**60S ribosomal protein L35A (EMIHUDRAFT_428796), Emiliania huxleyi**

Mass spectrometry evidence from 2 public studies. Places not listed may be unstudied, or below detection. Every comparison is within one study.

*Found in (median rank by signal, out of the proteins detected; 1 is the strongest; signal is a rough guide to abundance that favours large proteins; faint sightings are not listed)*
cultured cells; #330 of 2300 (2 studies, 120 to 540)

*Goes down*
Emiliania huxleyi cultures | 100 nM HHQ vs DMSO control | 1.5-fold (n=4)
axenic Emiliania huxleyi CCMP2090 cultures | 100 ng/ml HHQ vs DMSO vehicle control | 1.6-fold (n=4)